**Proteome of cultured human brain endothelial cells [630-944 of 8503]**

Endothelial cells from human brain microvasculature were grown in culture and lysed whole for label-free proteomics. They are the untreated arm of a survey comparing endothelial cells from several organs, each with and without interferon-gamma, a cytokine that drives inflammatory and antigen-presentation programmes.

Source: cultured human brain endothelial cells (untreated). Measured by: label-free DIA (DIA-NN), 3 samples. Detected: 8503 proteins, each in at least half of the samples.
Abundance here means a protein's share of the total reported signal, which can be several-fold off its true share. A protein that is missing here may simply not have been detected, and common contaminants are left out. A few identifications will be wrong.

  CTNNA1, Catenin alpha-1; 0.023%
  ATP6V0D1, V-type proton ATPase subunit d 1; 0.023%
  MATR3, Matrin-3; 0.023%
  PRPF19, Pre-mRNA-processing factor 19; 0.023%
  BLMH, Bleomycin hydrolase; 0.023%
  RNPS1, RNA-binding protein with serine-rich domain 1; 0.023%
  RAD23B, UV excision repair protein RAD23 homolog B; 0.023%
  EIF2S3, Eukaryotic translation initiation factor 2 subunit 3; 0.023%
  RDX, Radixin; 0.023%
  TXNRD1, Thioredoxin reductase 1, cytoplasmic; 0.023%
  PRDX4, Peroxiredoxin-4; 0.023%
  CD93, Complement component C1q receptor; 0.023%
  NAXE, NAD(P)H-hydrate epimerase; 0.023%
  IGF2BP3, Insulin-like growth factor 2 mRNA-binding protein 3; 0.023%
  SNRPGP15/SNRPG, Putative small nuclear ribonucleoprotein G-like protein 15; 0.023%
  SNRPD3, Small nuclear ribonucleoprotein Sm D3; 0.023%
  NUDT21, Cleavage and polyadenylation specificity factor subunit 5; 0.023%
  EIF4B, Eukaryotic translation initiation factor 4B; 0.023%
  VDAC3, Non-selective voltage-gated ion channel VDAC3; 0.022%
  LRPPRC, Leucine-rich PPR motif-containing protein, mitochondrial; 0.022%
  SERPINB9, Serpin B9; 0.022%
  PLIN3, Perilipin-3; 0.022%
  TXNDC12, Thioredoxin domain-containing protein 12; 0.022%
  RUVBL2, RuvB-like 2; 0.022%
  NT5E, 5'-nucleotidase; 0.022%
  FDPS, Farnesyl pyrophosphate synthase; 0.022%
  MARCKSL1, MARCKS-related protein; 0.022%
  SRP9, Signal recognition particle 9 kDa protein; 0.022%
  SKP1, S-phase kinase-associated protein 1; 0.022%
  HDGF, Hepatoma-derived growth factor; 0.022%
  CTNND1, Catenin delta-1; 0.022%
  LXN, Latexin; 0.022%
  CCN2, CCN family member 2; 0.022%
  OTUB1, Ubiquitin thioesterase OTUB1; 0.022%
  HCLS1, Hematopoietic lineage cell-specific protein; 0.022%
  SEC11A, Signal peptidase complex catalytic subunit SEC11A; 0.022%
  GLOD4, Glyoxalase domain-containing protein 4; 0.022%
  PSMA3, Proteasome subunit alpha type-3; 0.022%
  U2AF1, Splicing factor U2AF 35 kDa subunit; 0.022%
  SYPL1, Synaptophysin-like protein 1; 0.022%
  RPL36A/RPL36AL, Large ribosomal subunit protein eL42; 0.022%
  BOD1L1, Biorientation of chromosomes in cell division protein 1-like 1; 0.021%
  IPO5, Importin-5; 0.021%
  EIF2S1, Eukaryotic translation initiation factor 2 subunit 1; 0.021%
  CTSZ, Cathepsin Z; 0.021%
  MGP, Matrix Gla protein; 0.021%
  RPS27L, Ribosomal protein eS27-like; 0.021%
  AP2M1, AP-2 complex subunit mu; 0.021%
  EIF3F, Eukaryotic translation initiation factor 3 subunit F; 0.021%
  EPRS1, Bifunctional glutamate/proline--tRNA ligase; 0.021%
  RTRAF, RNA transcription, translation and transport factor protein; 0.021%
  CNDP2, Cytosolic non-specific dipeptidase; 0.021%
  PPP1CA, Serine/threonine-protein phosphatase PP1-alpha catalytic subunit; 0.021%
  SDCBP, Syntenin-1; 0.021%
  CDH5, Cadherin-5; 0.021%
  SNTB2, Beta-2-syntrophin; 0.021%
  LSM4, U6 snRNA-associated Sm-like protein LSm4; 0.021%
  NAP1L4, Nucleosome assembly protein 1-like 4; 0.021%
  PSMC6, 26S proteasome regulatory subunit 10B; 0.021%
  MAP1LC3A, Microtubule-associated protein 1 light chain 3 alpha; 0.021%
  TOR1AIP1, Torsin-1A-interacting protein 1; 0.021%
  GOLGA4, Golgin subfamily A member 4; 0.021%
  CTNNB1, Catenin beta-1; 0.021%
  PLBD2, Putative phospholipase B-like 2; 0.021%
  SARNP, SAP domain-containing ribonucleoprotein; 0.021%
  TIMM13, Mitochondrial import inner membrane translocase subunit Tim13; 0.021%
  AP2S1, AP-2 complex subunit sigma; 0.021%
  SAP18, Histone deacetylase complex subunit SAP18; 0.021%
  HLA-A, HLA class I histocompatibility antigen, A alpha chain; 0.021%
  ACP1, Low molecular weight phosphotyrosine protein phosphatase; 0.021%
  PSMD8, 26S proteasome non-ATPase regulatory subunit 8; 0.021%
  RAB5C, Ras-related protein Rab-5C; 0.021%
  RRBP1, Ribosome-binding protein 1; 0.021%
  CDV3, Protein CDV3 homolog; 0.021%
  NUDC, Nuclear migration protein nudC; 0.021%
  CUTA, Protein CutA; 0.021%
  CYCS, Cytochrome c; 0.02%
  UBE2M, NEDD8-conjugating enzyme Ubc12; 0.02%
  AIMP2, Aminoacyl tRNA synthase complex-interacting multifunctional protein 2; 0.02%
  FABP4, Fatty acid-binding protein, adipocyte; 0.02%
  RAB10, Ras-related protein Rab-10; 0.02%
  PSMD13, 26S proteasome non-ATPase regulatory subunit 13; 0.02%
  ATP1B3, Sodium/potassium-transporting ATPase subunit beta-3; 0.02%
  LARS1, Leucine--tRNA ligase, cytoplasmic; 0.02%
  PAK2, Serine/threonine-protein kinase PAK 2; 0.02%
  FARSB, Phenylalanine--tRNA ligase beta subunit; 0.02%
  CAD, Multifunctional protein CAD; 0.02%
  UBE2D3/UBE2D2, Ubiquitin-conjugating enzyme E2 D3; 0.02%
  PGM2, Phosphopentomutase; 0.02%
  CNTNAP1, Contactin-associated protein 1; 0.02%
  FHL2, Four and a half LIM domains protein 2; 0.02%
  ADH5, Alcohol dehydrogenase class-3; 0.02%
  GBE1, 1,4-alpha-glucan-branching enzyme; 0.02%
  PARP1, Poly [ADP-ribose] polymerase 1; 0.02%
  PSMD7, 26S proteasome non-ATPase regulatory subunit 7; 0.02%
  VTA1, Vacuolar protein sorting-associated protein VTA1 homolog; 0.02%
  DDX39B, Spliceosome RNA helicase DDX39B; 0.02%
  PSMB6, Proteasome subunit beta type-6; 0.02%
  USP5, Ubiquitin carboxyl-terminal hydrolase 5; 0.02%
  IDH2, Isocitrate dehydrogenase [NADP], mitochondrial; 0.02%
  COPZ1, Coatomer subunit zeta-1; 0.02%
  UFD1, Ubiquitin recognition factor in ER-associated degradation protein 1; 0.02%
  EIF3A, Eukaryotic translation initiation factor 3 subunit A; 0.02%
  ANXA3, Annexin A3; 0.02%
  PODXL, Podocalyxin; 0.02%
  DNM1L, Dynamin-1-like protein; 0.02%
  GET3, ATPase GET3; 0.02%
  KPNA3, Importin subunit alpha-4; 0.02%
  UQCRFS1, Cytochrome b-c1 complex subunit Rieske, mitochondrial; 0.02%
  SLC25A24, Mitochondrial adenyl nucleotide antiporter SLC25A24; 0.02%
  PPP1R14B, Protein phosphatase 1 regulatory subunit 14B; 0.02%
  CD151, CD151 antigen; 0.019%
  UBE2K, Ubiquitin-conjugating enzyme E2 K; 0.019%
  SEC13, Protein SEC13 homolog; 0.019%
  ACTR1B/ACTR1A, Beta-centractin; 0.019%
  PFDN6, Prefoldin subunit 6; 0.019%
  TIGAR, Fructose-2,6-bisphosphatase TIGAR; 0.019%
  PSMB4, Proteasome subunit beta type-4; 0.019%
  CTNNA2/CTNNA1, Catenin alpha-2; 0.019%
  CUSTOS, Protein CUSTOS; 0.019%
  RALY, RNA-binding protein Raly; 0.019%
  FBLIM1, Filamin-binding LIM protein 1; 0.019%
  CFL2, Cofilin-2; 0.019%
  EHD1, EH domain-containing protein 1; 0.019%
  RBM14, RNA-binding protein 14; 0.019%
  MMP14, Matrix metalloproteinase-14; 0.019%
  HNRNPH3, Heterogeneous nuclear ribonucleoprotein H3; 0.019%
  NPEPPS, Puromycin-sensitive aminopeptidase; 0.019%
  KPNA6, Importin subunit alpha-7; 0.019%
  RAB1B, Ras-related protein Rab-1B; 0.019%
  ADRM1, Proteasomal ubiquitin receptor ADRM1; 0.019%
  CAND1, Cullin-associated NEDD8-dissociated protein 1; 0.019%
  EIF4G1, Eukaryotic translation initiation factor 4 gamma 1; 0.019%
  ALDH18A1, Delta-1-pyrroline-5-carboxylate synthase; 0.019%
  EIF3E, Eukaryotic translation initiation factor 3 subunit E; 0.019%
  STOML2, Stomatin-like protein 2, mitochondrial; 0.019%
  SF3B2, Splicing factor 3B subunit 2; 0.019%
  YARS1, Tyrosine--tRNA ligase, cytoplasmic; 0.019%
  CAPRIN1, Caprin-1; 0.019%
  LAP3, Cytosol aminopeptidase; 0.019%
  PPP1CC/PPP1CA/PPP1CB, Serine/threonine-protein phosphatase PP1-gamma catalytic subunit; 0.019%
  YBX3, Y-box-binding protein 3; 0.019%
  PSMB7, Proteasome subunit beta type-7; 0.019%
  VPS35, Vacuolar protein sorting-associated protein 35; 0.019%
  ACTR1A, Alpha-centractin; 0.019%
  HDLBP, Vigilin; 0.019%
  ALDH2, Aldehyde dehydrogenase, mitochondrial; 0.019%
  DLD, Dihydrolipoyl dehydrogenase, mitochondrial; 0.019%
  AIMP1, Aminoacyl tRNA synthase complex-interacting multifunctional protein 1; 0.019%
  NAGK, N-acetyl-D-glucosamine kinase; 0.019%
  RECQL, ATP-dependent DNA helicase Q1; 0.019%
  ELOB, Elongin-B; 0.019%
  ATP2A2, Sarcoplasmic/endoplasmic reticulum calcium ATPase 2; 0.019%
  EIF3D, Eukaryotic translation initiation factor 3 subunit D; 0.018%
  U2AF2, Splicing factor U2AF 65 kDa subunit; 0.018%
  DLST, Dihydrolipoyllysine-residue succinyltransferase component of 2-oxoglutarate dehydrogenase complex, mitochondrial; 0.018%
  COX5A, Cytochrome c oxidase subunit 5A, mitochondrial; 0.018%
  CCAR2, Cell cycle and apoptosis regulator protein 2; 0.018%
  SCRN1, Secernin-1; 0.018%
  NUCKS1, Nuclear ubiquitous casein and cyclin-dependent kinase substrate 1; 0.018%
  VASP, Vasodilator-stimulated phosphoprotein; 0.018%
  RSU1, Ras suppressor protein 1; 0.018%
  ASNS, Asparagine synthetase [glutamine-hydrolyzing]; 0.018%
  ARPC5L, Actin-related protein 2/3 complex subunit 5-like protein; 0.018%
  PSMD1, 26S proteasome non-ATPase regulatory subunit 1; 0.018%
  TMA7, Translation machinery-associated protein 7; 0.018%
  AP2B1, AP-2 complex subunit beta; 0.018%
  RPN2, Dolichyl-diphosphooligosaccharide--protein glycosyltransferase subunit 2; 0.018%
  PSMD6, 26S proteasome non-ATPase regulatory subunit 6; 0.018%
  SF3A3, Splicing factor 3A subunit 3; 0.018%
  TRMT61A, tRNA (adenine(58)-N(1))-methyltransferase catalytic subunit TRMT61A; 0.018%
  F11R, Junctional adhesion molecule A; 0.018%
  EIF3B, Eukaryotic translation initiation factor 3 subunit B; 0.018%
  VARS1, Valine--tRNA ligase; 0.018%
  CD55, Complement decay-accelerating factor; 0.018%
  HMGB2, High mobility group protein B2; 0.018%
  NUCB2, Nucleobindin-2; 0.018%
  API5, Apoptosis inhibitor 5; 0.018%
  PEA15, Astrocytic phosphoprotein PEA-15; 0.018%
  MMRN2, Multimerin-2; 0.018%
  PFKL, ATP-dependent 6-phosphofructokinase, liver type; 0.018%
  NDUFV2, NADH dehydrogenase [ubiquinone] flavoprotein 2, mitochondrial; 0.018%
  GNB2, Guanine nucleotide-binding protein G(I)/G(S)/G(T) subunit beta-2; 0.018%
  GNB1, Guanine nucleotide-binding protein G(I)/G(S)/G(T) subunit beta-1; 0.018%
  SMC3, Structural maintenance of chromosomes protein 3; 0.018%
  HSD17B10, 3-hydroxyacyl-CoA dehydrogenase type-2; 0.018%
  BCLAF1, Bcl-2-associated transcription factor 1; 0.018%
  SUMO1, Small ubiquitin-related modifier 1; 0.018%
  PON2, Serum paraoxonase/arylesterase 2; 0.018%
  GLG1, Golgi apparatus protein 1; 0.018%
  CAPN1, Calpain-1 catalytic subunit; 0.018%
  CHMP3, Charged multivesicular body protein 3; 0.018%
  CBS, Cystathionine beta-synthase; 0.018%
  VAMP5, Vesicle-associated membrane protein 5; 0.018%
  SRRM2, Serine/arginine repetitive matrix protein 2; 0.018%
  BZW2, eIF5-mimic protein 1; 0.017%
  SAR1A, Small COPII coat GTPase SAR1A; 0.017%
  DYNLL1, Dynein light chain 1, cytoplasmic; 0.017%
  PRSS23, Serine protease 23; 0.017%
  GNG12, Guanine nucleotide-binding protein G(I)/G(S)/G(O) subunit gamma-12; 0.017%
  LTA4H, Leukotriene A-4 hydrolase; 0.017%
  MOGS, Mannosyl-oligosaccharide glucosidase; 0.017%
  NPEPPSL1/NPEPPS, Puromycin-sensitive aminopeptidase-like protein; 0.017%
  KYAT3, Kynurenine--oxoglutarate transaminase 3; 0.017%
  CPSF6, Cleavage and polyadenylation specificity factor subunit 6; 0.017%
  STRAP, Serine-threonine kinase receptor-associated protein; 0.017%
  STX12, Syntaxin-12; 0.017%
  GRN, Progranulin; 0.017%
  CALD1, Caldesmon; 0.017%
  ATP5PB, ATP synthase peripheral stalk subunit b, mitochondrial; 0.017%
  PSMD11, 26S proteasome non-ATPase regulatory subunit 11; 0.017%
  IPO7, Importin-7; 0.017%
  SNRPD1, Small nuclear ribonucleoprotein Sm D1; 0.017%
  DARS1, Aspartate--tRNA ligase, cytoplasmic; 0.017%
  PDCD5, Programmed cell death protein 5; 0.017%
  ATP6V1A, V-type proton ATPase catalytic subunit A; 0.017%
  SWAP70, Switch-associated protein 70; 0.017%
  SUCLG1, Succinate--CoA ligase [ADP/GDP-forming] subunit alpha, mitochondrial; 0.017%
  KARS1, Lysine--tRNA ligase; 0.017%
  FKBP3, Peptidyl-prolyl cis-trans isomerase FKBP3; 0.017%
  MYH10, Myosin-10; 0.017%
  TARS1, Threonine--tRNA ligase 1, cytoplasmic; 0.017%
  DPM1, Dolichol-phosphate mannosyltransferase subunit 1; 0.017%
  ATP6V1B1/ATP6V1B2, V-type proton ATPase subunit B, kidney isoform; 0.017%
  CNN2, Calponin-2; 0.017%
  OSTC, Oligosaccharyltransferase complex subunit OSTC; 0.017%
  ADAMTS4, A disintegrin and metalloproteinase with thrombospondin motifs 4; 0.017%
  MAP1B, Microtubule-associated protein 1B; 0.017%
  MANF, Mesencephalic astrocyte-derived neurotrophic factor; 0.017%
  GLB1, Beta-galactosidase; 0.017%
  GART, Trifunctional purine biosynthetic protein adenosine-3; 0.017%
  TOP1, DNA topoisomerase 1; 0.017%
  KPNA2, Importin subunit alpha-1; 0.017%
  PSMD12, 26S proteasome non-ATPase regulatory subunit 12; 0.017%
  SRSF6, Serine/arginine-rich splicing factor 6; 0.017%
  GSR, Glutathione reductase, mitochondrial; 0.017%
  PSMC5, 26S proteasome regulatory subunit 8; 0.017%
  EIF4G2, Eukaryotic translation initiation factor 4 gamma 2; 0.017%
  GMPS, GMP synthase [glutamine-hydrolyzing]; 0.017%
  SEPTIN9, Septin-9; 0.017%
  RAB11B, Ras-related protein Rab-11B; 0.017%
  PFDN1, Prefoldin subunit 1; 0.017%
  IFI16, Gamma-interferon-inducible protein 16; 0.017%
  PAPSS2, Bifunctional 3'-phosphoadenosine 5'-phosphosulfate synthase 2; 0.017%
  HP1BP3, Heterochromatin protein 1-binding protein 3; 0.017%
  KIF5C/KIF5B, Kinesin heavy chain isoform 5C; 0.016%
  H1-0, Histone H1.0; 0.016%
  ITGA2, Integrin alpha-2; 0.016%
  PDCD6, Programmed cell death protein 6; 0.016%
  PSMB3, Proteasome subunit beta type-3; 0.016%
  EFEMP1, EGF-containing fibulin-like extracellular matrix protein 1; 0.016%
  PLOD1, Procollagen-lysine,2-oxoglutarate 5-dioxygenase 1; 0.016%
  HMGA2, High mobility group protein HMGI-C; 0.016%
  DHX15, ATP-dependent RNA helicase DHX15; 0.016%
  SARS1, Serine--tRNA ligase, cytoplasmic; 0.016%
  RARS1, Arginine--tRNA ligase, cytoplasmic; 0.016%
  UFM1, Ubiquitin-fold modifier 1; 0.016%
  AARS1, Alanine--tRNA ligase, cytoplasmic; 0.016%
  SNRNP200, U5 small nuclear ribonucleoprotein 200 kDa helicase; 0.016%
  FH, Fumarate hydratase, mitochondrial; 0.016%
  MAPK3, Mitogen-activated protein kinase 3; 0.016%
  DDB1, DNA damage-binding protein 1; 0.016%
  PRKACA/PRKACB, cAMP-dependent protein kinase catalytic subunit alpha; 0.016%
  SFXN1, Sideroflexin-1; 0.016%
  VBP1, Prefoldin subunit 3; 0.016%
  ETHE1, Persulfide dioxygenase ETHE1, mitochondrial; 0.016%
  HPCAL1, Hippocalcin-like protein 1; 0.016%
  PTTG1IP, Pituitary tumor-transforming gene 1 protein-interacting protein; 0.016%
  PYGB, Glycogen phosphorylase, brain form; 0.016%
  EIF4A3, Eukaryotic initiation factor 4A-III; 0.016%
  RBM4B/RBM4, RNA-binding protein 4B; 0.016%
  SRSF9, Serine/arginine-rich splicing factor 9; 0.016%
  ANXA4, Annexin A4; 0.016%
  SNX12, Sorting nexin-12; 0.016%
  ATIC, Bifunctional purine biosynthesis protein ATIC; 0.016%
  MTCH2, Mitochondrial carrier homolog 2; 0.016%
  COL4A2, Collagen alpha-2(IV) chain; 0.016%
  REXO2, Oligoribonuclease, mitochondrial; 0.016%
  NDC80, Kinetochore protein NDC80 homolog; 0.016%
  MAPRE1, Microtubule-associated protein RP/EB family member 1; 0.016%
  PRKAR1A, cAMP-dependent protein kinase type I-alpha regulatory subunit; 0.016%
  SF3B3, Splicing factor 3B subunit 3; 0.016%
  PGRMC1, Membrane-associated progesterone receptor component 1; 0.016%
  AP2A1, AP-2 complex subunit alpha-1; 0.016%
  ESYT1, Extended synaptotagmin-1; 0.016%
  RTF1, RNA polymerase-associated protein RTF1 homolog; 0.016%
  COLGALT1, Procollagen galactosyltransferase 1; 0.016%
  FKBP4, Peptidyl-prolyl cis-trans isomerase FKBP4; 0.016%
  CNPY2, Protein canopy homolog 2; 0.016%
  SH3GL1, Endophilin-A2; 0.016%
  SSBP1, Single-stranded DNA-binding protein, mitochondrial; 0.016%
  RNPEP, Aminopeptidase B; 0.016%
  QARS1, Glutamine--tRNA ligase; 0.016%
  UBA2, SUMO-activating enzyme subunit 2; 0.016%
  NSF, Vesicle-fusing ATPase; 0.015%
  EIF3G, Eukaryotic translation initiation factor 3 subunit G; 0.015%
  DECR1, 2,4-dienoyl-CoA reductase [(3E)-enoyl-CoA-producing], mitochondrial; 0.015%
  NOP58, Nucleolar protein 58; 0.015%
  TUBB3, Tubulin beta-3 chain; 0.015%
  ALDH7A1, Alpha-aminoadipic semialdehyde dehydrogenase; 0.015%
  MYH14, Myosin-14; 0.015%
  MAT2B, Methionine adenosyltransferase 2 subunit beta; 0.015%
  COX6B1, Cytochrome c oxidase subunit 6B1; 0.015%
  TMOD3, Tropomodulin-3; 0.015%
  RASIP1, Ras-interacting protein 1; 0.015%
  ATP6V1B2, V-type proton ATPase subunit B, brain isoform; 0.015%
  AK3, GTP:AMP phosphotransferase AK3, mitochondrial; 0.015%
  LIMS1, LIM and senescent cell antigen-like-containing domain protein 1; 0.015%
  EIF4E, Eukaryotic translation initiation factor 4E; 0.015%
  HARS1, Histidine--tRNA ligase, cytoplasmic; 0.015%
  USP14, Ubiquitin carboxyl-terminal hydrolase 14; 0.015%
  AK1, Adenylate kinase isoenzyme 1; 0.015%
  LSM7, U6 snRNA-associated Sm-like protein LSm7; 0.015%
  ACADVL, Very long-chain specific acyl-CoA dehydrogenase, mitochondrial; 0.015%
  GALK1, Galactokinase; 0.015%